Xenopus tropicalis pdia6 Protein disulfide-isomerase A6 [A0A6I8QNB8]

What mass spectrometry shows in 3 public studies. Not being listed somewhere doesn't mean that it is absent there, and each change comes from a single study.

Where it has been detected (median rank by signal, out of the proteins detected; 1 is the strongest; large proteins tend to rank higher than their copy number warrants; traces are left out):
- embryo | rank 220 of 1900 (1 study)
- back skin | rank 350 of 2100 (1 study)
- toe tip | rank 480 of 2300 (1 study)
- toe tip with claw | rank 480 of 2100 (1 study)

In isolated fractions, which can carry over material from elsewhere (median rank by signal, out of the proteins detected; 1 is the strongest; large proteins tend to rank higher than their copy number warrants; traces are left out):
- skin, stratum corneum | rank 350 of 1200 (1 study)

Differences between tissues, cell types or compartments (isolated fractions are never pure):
- clawless outer toe tips vs back skin [Xenopus tropicalis]: 1.9x lower (n=3)